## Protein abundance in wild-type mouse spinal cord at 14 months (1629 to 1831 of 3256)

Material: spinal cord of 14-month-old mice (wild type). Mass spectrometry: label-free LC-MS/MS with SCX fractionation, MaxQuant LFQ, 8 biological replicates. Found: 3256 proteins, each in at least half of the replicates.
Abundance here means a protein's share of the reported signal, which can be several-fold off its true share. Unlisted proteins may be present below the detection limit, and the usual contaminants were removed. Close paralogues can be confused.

| rank | gene | name | share (ppm) | detected in |
| --- | --- | --- | --- | --- |
| 1629 | Ubxn6 | UBX domain-containing protein 6 | 62 | 8/8 |
| 1630 | Cbx3 | Chromobox protein homolog 3 | 62 | 8/8 |
| 1631 | Pfdn5 | Prefoldin subunit 5 | 62 | 7/8 |
| 1632 | Psmd6 | 26S proteasome non-ATPase regulatory subunit 6 | 62 | 8/8 |
| 1633 | Eif4g1 | Eukaryotic translation initiation factor 4 gamma 1 | 62 | 8/8 |
| 1634 | Rgs6 | Regulator of G-protein signaling 6 | 62 | 8/8 |
| 1635 | Mapk10 | Mitogen-activated protein kinase 10 | 62 | 8/8 |
| 1636 | Ccdc88a | Girdin | 62 | 8/8 |
| 1637 | Reps1 | RalBP1-associated Eps domain-containing protein 1 | 62 | 8/8 |
| 1638 | Lrrc57 | Leucine-rich repeat-containing protein 57 | 62 | 8/8 |
| 1639 | Wdr47 | WD repeat-containing protein 47 | 62 | 8/8 |
| 1640 | Xpo7 | Exportin-7 | 62 | 8/8 |
| 1641 | Nt5c3a | Cytosolic 5'-nucleotidase 3A | 62 | 8/8 |
| 1642 | Tsfm | Elongation factor Ts, mitochondrial | 62 | 8/8 |
| 1643 | Aldh18a1 | Delta-1-pyrroline-5-carboxylate synthase | 62 | 8/8 |
| 1644 | Pfdn1 | Prefoldin subunit 1 | 62 | 8/8 |
| 1645 | Snta1 | Alpha-1-syntrophin | 61 | 8/8 |
| 1646 | Hectd4 | HECT domain E3 ubiquitin protein ligase 4 | 61 | 8/8 |
| 1647 | Snrpf | Small nuclear ribonucleoprotein F | 61 | 8/8 |
| 1648 | Glipr2 | Golgi-associated plant pathogenesis-related protein 1 | 61 | 8/8 |
| 1649 | Snx4 | Sorting nexin-4 | 61 | 8/8 |
| 1650 | Strn3 | Striatin-3 | 61 | 8/8 |
| 1651 | Asap1 | Arf-GAP with SH3 domain, ANK repeat and PH domain-containing protein 1 | 61 | 8/8 |
| 1652 | Myh1 | Myosin-1 | 61 | 4/8 |
| 1653 | Xpnpep1 | Xaa-Pro aminopeptidase 1 | 61 | 8/8 |
| 1654 | Abcb9 | ABC-type oligopeptide transporter ABCB9 | 61 | 8/8 |
| 1655 | Cpe | Carboxypeptidase E | 61 | 8/8 |
| 1656 | Hnrnpul2 | Heterogeneous nuclear ribonucleoprotein U-like protein 2 | 61 | 8/8 |
| 1657 | Dglucy | D-glutamate cyclase, mitochondrial | 61 | 8/8 |
| 1658 | Mras | Ras-related protein M-Ras | 61 | 8/8 |
| 1659 | Fsd1 | Fibronectin type III and SPRY domain-containing protein 1 | 60 | 8/8 |
| 1660 | Rps24 | Small ribosomal subunit protein eS24 | 60 | 8/8 |
| 1661 | Slk | STE20-like serine/threonine-protein kinase | 60 | 8/8 |
| 1662 | Asl | Argininosuccinate lyase | 60 | 8/8 |
| 1663 | Epn2 | Epsin 2 | 60 | 8/8 |
| 1664 | Nedd4 | E3 ubiquitin-protein ligase NEDD4 | 60 | 8/8 |
| 1665 | Ogt | UDP-N-acetylglucosamine--peptide N-acetylglucosaminyltransferase 110 kDa subunit | 60 | 8/8 |
| 1666 | Hint3 | Adenosine 5'-monophosphoramidase HINT3 | 60 | 8/8 |
| 1667 | Nampt | Nicotinamide phosphoribosyltransferase | 60 | 8/8 |
| 1668 | Col6a3 | Collagen, type VI, alpha 3 | 60 | 8/8 |
| 1669 | Rhot1 | Mitochondrial Rho GTPase 1 | 60 | 7/8 |
| 1670 | Pgam2 | Phosphoglycerate mutase 2 | 60 | 6/8 |
| 1671 | Ilf3 | Interleukin enhancer-binding factor 3 | 60 | 8/8 |
| 1672 | Nol3 | Nucleolar protein 3 | 60 | 8/8 |
| 1673 | Bcat2 | Branched-chain-amino-acid aminotransferase, mitochondrial | 60 | 7/8 |
| 1674 | Rab21 | Ras-related protein Rab-21 | 60 | 8/8 |
| 1675 | Hmgcs1 | Hydroxymethylglutaryl-CoA synthase, cytoplasmic | 60 | 8/8 |
| 1676 | Rbm14 | RNA-binding protein 14 | 59 | 5/8 |
| 1677 | Clic1 | Chloride intracellular channel protein 1 | 59 | 8/8 |
| 1678 | Nomo1 | BOS complex subunit NOMO1 | 59 | 8/8 |
| 1679 | Coq3 | Ubiquinone biosynthesis O-methyltransferase, mitochondrial | 59 | 8/8 |
| 1680 | Actn1 | Alpha-actinin-1 | 59 | 8/8 |
| 1681 | Prkacb | cAMP-dependent protein kinase catalytic subunit beta | 59 | 7/8 |
| 1682 | Coasy | Bifunctional coenzyme A synthase | 59 | 8/8 |
| 1683 | Srcin1 | SRC kinase signaling inhibitor 1 | 59 | 8/8 |
| 1684 | Rpl30 | Large ribosomal subunit protein eL30 | 59 | 6/8 |
| 1685 | Cars1 | Cysteine--tRNA ligase, cytoplasmic | 59 | 8/8 |
| 1686 | Mb | Myoglobin | 59 | 6/8 |
| 1687 | Csnk2a1 | Casein kinase II subunit alpha | 59 | 8/8 |
| 1688 | Dpysl4 | Dihydropyrimidinase-related protein 4 | 59 | 8/8 |
| 1689 | Aldh3a2 | Aldehyde dehydrogenase family 3 member A2 | 59 | 8/8 |
| 1690 | Kras | GTPase KRas | 59 | 5/8 |
| 1691 | Tcp11l1 | T-complex protein 11-like protein 1 | 59 | 8/8 |
| 1692 | Cygb | Cytoglobin | 59 | 8/8 |
| 1693 | Adam10 | Disintegrin and metalloproteinase domain-containing protein 10 | 58 | 8/8 |
| 1694 | Fnta | Protein farnesyltransferase/geranylgeranyltransferase type-1 subunit alpha | 58 | 5/8 |
| 1695 | Chgb | Secretogranin-1 | 58 | 8/8 |
| 1696 | Arhgap35 | Rho GTPase-activating protein 35 | 58 | 8/8 |
| 1697 | Txndc5 | Thioredoxin domain-containing protein 5 | 58 | 8/8 |
| 1698 | Psma2 | Proteasome subunit alpha type-2 | 58 | 8/8 |
| 1699 | Wnk1 | Serine/threonine-protein kinase WNK1 | 58 | 8/8 |
| 1700 | Prxl2a | Peroxiredoxin-like 2A | 58 | 8/8 |
| 1701 | Aco1 | Cytoplasmic aconitate hydratase | 58 | 8/8 |
| 1702 | Psmd14 | 26S proteasome non-ATPase regulatory subunit 14 | 58 | 8/8 |
| 1703 | Rnf14 | E3 ubiquitin-protein ligase RNF14 | 58 | 8/8 |
| 1704 | Lrpap1 | Alpha-2-macroglobulin receptor-associated protein | 58 | 8/8 |
| 1705 | Atg3 | Ubiquitin-like-conjugating enzyme ATG3 | 58 | 8/8 |
| 1706 | Tiprl | TIP41-like protein | 58 | 8/8 |
| 1707 | Syngr3 | Synaptogyrin-3 | 58 | 6/8 |
| 1708 | Sec31a | Protein transport protein Sec31A | 58 | 8/8 |
| 1709 | Pak3 | Serine/threonine-protein kinase PAK 3 | 58 | 8/8 |
| 1710 | Hsd17b12 | Very-long-chain 3-oxoacyl-CoA reductase | 58 | 8/8 |
| 1711 | Ppp6r2 | Serine/threonine-protein phosphatase 6 regulatory subunit 2 | 58 | 8/8 |
| 1712 | Wasl | Actin nucleation-promoting factor WASL | 58 | 8/8 |
| 1713 | Cox7a2l | Cytochrome c oxidase subunit 7A2-like, mitochondrial | 58 | 8/8 |
| 1714 | Braf | Serine/threonine-protein kinase B-raf | 58 | 7/8 |
| 1715 | Mbnl1 | Muscleblind-like protein 1 | 58 | 7/8 |
| 1716 | Prkar1b | cAMP-dependent protein kinase type I-beta regulatory subunit | 58 | 8/8 |
| 1717 | Eci2 | Enoyl-CoA delta isomerase 2 | 57 | 8/8 |
| 1718 | Susd2 | Sushi domain-containing protein 2 | 57 | 8/8 |
| 1719 | Pcp4l1 | Purkinje cell protein 4-like protein 1 | 57 | 8/8 |
| 1720 | Fubp1 | Far upstream element-binding protein 1 | 57 | 8/8 |
| 1721 | Ptp4a2 | Protein tyrosine phosphatase type IVA 2 | 57 | 6/8 |
| 1722 | Prmt5 | Protein arginine N-methyltransferase 5 | 57 | 8/8 |
| 1723 | Prxl2b | Prostamide/prostaglandin F synthase | 57 | 8/8 |
| 1724 | Camk2a | Calcium/calmodulin-dependent protein kinase type II subunit alpha | 57 | 8/8 |
| 1725 | Rps27 | Small ribosomal subunit protein eS27 | 57 | 8/8 |
| 1726 | Agpat4 | 1-acyl-sn-glycerol-3-phosphate acyltransferase delta | 57 | 8/8 |
| 1727 | Spag9 | C-Jun-amino-terminal kinase-interacting protein 4 | 57 | 8/8 |
| 1728 | Srgap2 | SLIT-ROBO Rho GTPase-activating protein 2 | 57 | 8/8 |
| 1729 | Rab8b | Ras-related protein Rab-8B | 57 | 8/8 |
| 1730 | Pdpr | Pyruvate dehydrogenase phosphatase regulatory subunit, mitochondrial | 57 | 8/8 |
| 1731 | Rps6ka1 | Ribosomal protein S6 kinase alpha-1 | 57 | 8/8 |
| 1732 | Wasf1 | Actin-binding protein WASF1 | 57 | 8/8 |
| 1733 | Anxa3 | Annexin A3 | 57 | 8/8 |
| 1734 | Alcam | CD166 antigen | 57 | 8/8 |
| 1735 | Evl | Ena/VASP-like protein | 57 | 8/8 |
| 1736 | Kbtbd11 | Kelch repeat and BTB domain-containing protein 11 | 57 | 8/8 |
| 1737 | Selenbp1/Selenbp2 | Methanethiol oxidase | 57 | 8/8 |
| 1738 | Gatd1 | Glutamine amidotransferase-like class 1 domain-containing protein 1 | 56 | 7/8 |
| 1739 | Irgq | Immunity-related GTPase family Q protein | 56 | 8/8 |
| 1740 | Arf5 | ADP-ribosylation factor 5 | 56 | 8/8 |
| 1741 | Dhx9 | ATP-dependent RNA helicase A | 56 | 8/8 |
| 1742 | Etl4 | Enhancer trap locus 4 | 56 | 8/8 |
| 1743 | Sarnp | SAP domain-containing ribonucleoprotein | 56 | 8/8 |
| 1744 | Tns1 | Tensin-1 | 56 | 8/8 |
| 1745 | Map2k2 | Dual specificity mitogen-activated protein kinase kinase 2 | 56 | 8/8 |
| 1746 | Cd99l2 | CD99 antigen-like protein 2 | 55 | 8/8 |
| 1747 | Rps10 | Small ribosomal subunit protein eS10 | 55 | 8/8 |
| 1748 | Psmd7 | 26S proteasome non-ATPase regulatory subunit 7 | 55 | 8/8 |
| 1749 | Hsbp1 | Heat shock factor-binding protein 1 | 55 | 8/8 |
| 1750 | Znrd2 | Protein ZNRD2 | 55 | 5/8 |
| 1751 | Ddx19b | RNA helicase | 55 | 8/8 |
| 1752 | Ethe1 | Persulfide dioxygenase ETHE1, mitochondrial | 55 | 8/8 |
| 1753 | Lamtor5 | Ragulator complex protein LAMTOR5 | 55 | 7/8 |
| 1754 | Nrip2 | Nuclear receptor-interacting protein 2 | 55 | 8/8 |
| 1755 | Cmas | N-acylneuraminate cytidylyltransferase | 55 | 8/8 |
| 1756 | Hnrnpf | Heterogeneous nuclear ribonucleoprotein F | 55 | 8/8 |
| 1757 | Tars1 | Threonine--tRNA ligase 1, cytoplasmic | 55 | 8/8 |
| 1758 | Ppp1r9b | Neurabin-2 | 55 | 8/8 |
| 1759 | Mad1l1 | Mitotic spindle assembly checkpoint protein MAD1 | 55 | 4/8 |
| 1760 | Fn3krp | Ketosamine-3-kinase | 55 | 8/8 |
| 1761 | Pdlim5 | PDZ and LIM domain protein 5 | 55 | 8/8 |
| 1762 | Gria2 | Glutamate receptor 2 | 55 | 8/8 |
| 1763 | Coq9 | Ubiquinone biosynthesis protein COQ9, mitochondrial | 55 | 8/8 |
| 1764 | Ak2 | Adenylate kinase 2, mitochondrial | 55 | 8/8 |
| 1765 | Scg5 | Neuroendocrine protein 7B2 | 55 | 8/8 |
| 1766 | Anxa4 | Annexin A4 | 54 | 8/8 |
| 1767 | Hsdl2 | Hydroxysteroid dehydrogenase-like protein 2 | 54 | 8/8 |
| 1768 | Ablim1 | Actin-binding LIM protein 1 | 54 | 8/8 |
| 1769 | Lgalsl | Galectin-related protein | 54 | 8/8 |
| 1770 | Tomm40 | Mitochondrial import receptor subunit TOM40 homolog | 54 | 8/8 |
| 1771 | Pdpk1 | 3-phosphoinositide-dependent protein kinase 1 | 54 | 8/8 |
| 1772 | Phospho1 | Phosphoethanolamine/phosphocholine phosphatase | 54 | 8/8 |
| 1773 | Ppp2r5d | Serine/threonine-protein phosphatase 2A 56 kDa regulatory subunit | 54 | 8/8 |
| 1774 | Mink1 | Misshapen-like kinase 1 | 54 | 8/8 |
| 1775 | Rab3gap2 | Rab3 GTPase-activating protein non-catalytic subunit | 54 | 8/8 |
| 1776 | Vps28 | Vacuolar protein sorting-associated protein 28 homolog | 54 | 7/8 |
| 1777 | Emb | Embigin | 54 | 8/8 |
| 1778 | Acbd5 | Acyl-CoA-binding domain-containing protein 5 | 54 | 5/8 |
| 1779 | Rab33b | Ras-related protein Rab-33B | 54 | 8/8 |
| 1780 | Gsk3a | Glycogen synthase kinase-3 alpha | 54 | 8/8 |
| 1781 | Ap2s1 | AP-2 complex subunit sigma | 54 | 8/8 |
| 1782 | Tsc2 | Tuberin | 54 | 8/8 |
| 1783 | Nono | Non-POU domain-containing octamer-binding protein | 54 | 8/8 |
| 1784 | Chmp2b | Charged multivesicular body protein 2b | 54 | 7/8 |
| 1785 | Ppp1r12c | Protein phosphatase 1 regulatory subunit 12C | 54 | 8/8 |
| 1786 | Pspc1 | Paraspeckle component 1 | 54 | 8/8 |
| 1787 | Slc25a1 | Tricarboxylate transport protein, mitochondrial | 53 | 8/8 |
| 1788 | Fam98b | Protein FAM98B | 53 | 8/8 |
| 1789 | Ppp2r5b | Serine/threonine-protein phosphatase 2A 56 kDa regulatory subunit beta isoform | 53 | 8/8 |
| 1790 | Usp8 | Ubiquitin carboxyl-terminal hydrolase 8 | 53 | 8/8 |
| 1791 | Sez6l2 | Seizure 6-like protein 2 | 53 | 8/8 |
| 1792 | Atad3a | ATPase family AAA domain-containing protein 3A | 53 | 8/8 |
| 1793 | Slc1a4 | Neutral amino acid transporter A | 53 | 7/8 |
| 1794 | Vps53 | Vacuolar protein sorting-associated protein 53 homolog | 53 | 8/8 |
| 1795 | Kctd12 | BTB/POZ domain-containing protein KCTD12 | 53 | 8/8 |
| 1796 | Gpr158 | Metabotropic glycine receptor | 53 | 8/8 |
| 1797 | Lancl2 | LanC-like protein 2 | 53 | 8/8 |
| 1798 | Cdc42ep4 | Cdc42 effector protein 4 | 53 | 8/8 |
| 1799 | Khdrbs1 | KH domain-containing, RNA-binding, signal transduction-associated protein 1 | 53 | 7/8 |
| 1800 | Rnf214 | RING finger protein 214 | 53 | 8/8 |
| 1801 | Eif3e | Eukaryotic translation initiation factor 3 subunit E | 53 | 8/8 |
| 1802 | Eif4g3 | Eukaryotic translation initiation factor 4 gamma, 3 | 53 | 8/8 |
| 1803 | Cit | Citron Rho-interacting kinase | 53 | 8/8 |
| 1804 | Gart | Trifunctional purine biosynthetic protein adenosine-3 | 53 | 6/8 |
| 1805 | Pitrm1 | Presequence protease, mitochondrial | 53 | 8/8 |
| 1806 | Ppp1r1b | Protein phosphatase 1 regulatory subunit 1B | 53 | 8/8 |
| 1807 | Stat3 | Signal transducer and activator of transcription 3 | 53 | 8/8 |
| 1808 | Nop56 | Nucleolar protein 56 | 52 | 8/8 |
| 1809 | Nfu1 | NFU1 iron-sulfur cluster scaffold homolog, mitochondrial | 52 | 7/8 |
| 1810 | Wasf3 | Actin-binding protein WASF3 | 52 | 8/8 |
| 1811 | Pdxdc1 | Pyridoxal-dependent decarboxylase domain-containing protein 1 | 52 | 8/8 |
| 1812 | Ado | 2-aminoethanethiol dioxygenase | 52 | 8/8 |
| 1813 | Abcf2 | ATP-binding cassette sub-family F member 2 | 52 | 8/8 |
| 1814 | Psmd5 | 26S proteasome non-ATPase regulatory subunit 5 | 52 | 8/8 |
| 1815 | Prpf19 | Pre-mRNA-processing factor 19 | 52 | 8/8 |
| 1816 | Mtmr2 | Phosphatidylinositol-3,5-bisphosphate 3-phosphatase MTMR2 | 52 | 8/8 |
| 1817 | Pip5k1c | Phosphatidylinositol 4-phosphate 5-kinase type-1 gamma | 52 | 8/8 |
| 1818 | Srsf4 | Serine/arginine-rich splicing factor 4 | 52 | 8/8 |
| 1819 | Nrxn3 | Neurexin-3 | 52 | 8/8 |
| 1820 | Sh3glb1 | Endophilin-B1 | 52 | 8/8 |
| 1821 | Srgap3 | SLIT-ROBO Rho GTPase-activating protein 3 | 52 | 8/8 |
| 1822 | Tgm2 | Protein-glutamine gamma-glutamyltransferase 2 | 52 | 8/8 |
| 1823 | Hmga1 | High mobility group protein HMG-I/HMG-Y | 52 | 7/8 |
| 1824 | Nt5c | 5'(3')-deoxyribonucleotidase, cytosolic type | 51 | 5/8 |
| 1825 | Tubgcp6 | Gamma-tubulin complex component 6 | 51 | 4/8 |
| 1826 | Prep | Prolyl endopeptidase | 51 | 8/8 |
| 1827 | Eif3a | Eukaryotic translation initiation factor 3 subunit A | 51 | 8/8 |
| 1828 | Lum | Lumican | 51 | 5/8 |
| 1829 | Dffa | DNA fragmentation factor subunit alpha | 51 | 8/8 |
| 1830 | Agap3 | Arf-GAP with GTPase, ANK repeat and PH domain-containing protein 3 | 51 | 7/8 |
| 1831 | Ssbp1 | Single-stranded DNA-binding protein, mitochondrial | 51 | 6/8 |